# FOXL2 Forkhead box protein L2 in Homo sapiens

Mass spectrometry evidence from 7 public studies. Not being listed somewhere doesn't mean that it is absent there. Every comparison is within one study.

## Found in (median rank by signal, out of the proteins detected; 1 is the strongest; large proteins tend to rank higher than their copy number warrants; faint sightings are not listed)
• K562 cells [#4100 of 7700 (3 studies, 3900 to 4100)]
• SW480 cells [#5300 of 8500 (1 study)]
• KYSE-270 cells [#5500 of 8300 (1 study)]

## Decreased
• day 3 of neuronal differentiation vs undifferentiated iPSCs [human KOLF2.1J iPSCs differentiated into neurons in culture]: 4.3-fold (n=5)

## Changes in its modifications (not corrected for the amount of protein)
• S33 phosphorylation (P58012): CT45 siRNA vs control siRNA, untreated [human 59M ovarian cancer cells]: 1.8-fold lower (n=4)